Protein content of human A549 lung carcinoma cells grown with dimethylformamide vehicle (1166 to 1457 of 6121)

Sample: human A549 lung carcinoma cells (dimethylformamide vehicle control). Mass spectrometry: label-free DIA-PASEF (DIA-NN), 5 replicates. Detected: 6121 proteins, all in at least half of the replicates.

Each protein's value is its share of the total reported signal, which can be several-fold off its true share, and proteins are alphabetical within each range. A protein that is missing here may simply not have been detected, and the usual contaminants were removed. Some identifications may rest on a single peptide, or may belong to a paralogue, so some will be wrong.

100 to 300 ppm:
EXPERA domain-containing protein (A0A494C0F3); ABCC2; ABCC4; ABHD12; ACBD5; ACO2; ACOT1; ACOT7; AGPS; ALDH7A1; AP1M1; AP2M1; ARF5; ARF6; ASAH1; ASCC3; ATP5PB; Mitochondrial dicarboxylate carrier (B4DLN1); BABAM2; BAG6; BCL2L13; BID; BOP1; BROX.
BTF3L4; CAB39; CAPRIN1; CARS1; CASP3; CD63; CDC37; CEPT1; CERS2; CFL2; CHP1; CLPP; CLPX; CNDP2; CNN3; COPG2; COPS3; CORO1B; COTL1; COX7C; CPD; CPOX; CPPED1; CPT1A.
CRTAP; CSRP1; CSTF3; CTNND1; CTPS1; CYB5R3; CYP24A1; CYP2S1; CYRIB; DBN1; DCTN2; DDB1; DDX1; DDX47; DDX56; DDX6; DIABLO; DNMT1; DOCK5; DSP; DTYMK; DYNLRB1; S-phase kinase-associated protein 1 (E5RI56); ECHDC1.
EFL1; EGFR; EGLN1; EIF1; EIF1AX; EIF3H; EIF3L; EIF4E; ELAC2; EMC1; EMG1; ENAH; EXOC2; EXOSC3; EXOSC6; FBXL12; FKBP2; FLAD1; FN1; FTO; GDI1; GEMIN8; GFUS; GGH.
GLRX; GNAS; GNB1; GNG12; GOT1; GPS1; GRAMD1A; GRHPR; GSTZ1; GTF2F1; GTF3C1; H4C7; HCFC1; HEXA; HGH1; HKDC1; HMBS; HNF1B; HPGD; HSD17B11; HSD17B4; HYOU1; IARS2; IGBP1.
IGF2BP1; INTS14; INTS4; IPO11; IRF2BP1; ISOC2; ISYNA1; IWS1; JMJD6; JPT1; JUP; KCMF1; KIF5B; LACTB; LAMB1; LAMP1; LANCL1; LAP3; LARP1; LMCD1; LMNB2; LSM12; LUC7L2; LYPLA2.
MAGED1; MAPKAP1; MARCKS; MCCC2; MICU1; MID1; MIEN1; MMS19; MRPL13; MRPL41; MRPS16; MRPS5; MTA2; MTCH2; MTPN; MZT2B; NAA10; NASP; NDUFA5; NDUFS1; NDUFS7; NENF; NFU1; NHLRC2.
NOL10; NOP56; NSFL1C; NT5C2; NTPCR; NUBP2; NUCB1; NUP155; NUP210; NUP98; OLA1; PACSIN2; PARN; PARP4; PDCD11; PGAM5; PHYHIP; PLA2G4A; PLIN3; PPAN; PPIH; PPP1CB; PPP1R10; PPP1R7.
PPP2R2A; PRKAA1; PRPF4; PSMB4; PSMB7; PSMD14; PSMD9; PSPC1; PTPN12; RAB14; RAB2B; RAB6A; RABL3; RALA; RANBP2; RAVER1; RBM22; RBM8A; RCL1; REEP5; RFC4; RHBDD2; RO60; RPA1.
RPL36A; RPRD1B; RRAS; RRBP1; RRM1; RRP1; RTRAF; S100A13; S100P; SAAL1; SBDS; SCARB1; SCOC; SCRN1; SDR39U1; SEC23IP; SEPHS1; SERPINB1; SERPINB9; SF1; SF3A1; SLC1A5; SLC7A5; SMARCA5.
SMARCC2; SMCHD1; SMU1; SNRPC; SNX1; SNX5; SRI; SRP54; SRP68; SRP72; SRRM1; SUCLG2; SUMF2; TBCD; TBRG4; TCERG1; TIAL1; TM9SF2; TMEM205; TMOD3; TMTC3; TNPO3; TOMM70; TOP2A.
TOR1AIP1; TPT1; TRAPPC3; TRIM56; TRIP12; TRMT11; TTYH3; TUBB1; UBE2E1; UBE2K; UBFD1; UBQLN4; UBTF; UBXN1; USP14; USP9X; UTP6; VDAC3; VPS29; WDR12; WDR33; WDR43; XAB2; YARS2.
YBX3; ZNF207; ZNRD2; ZW10.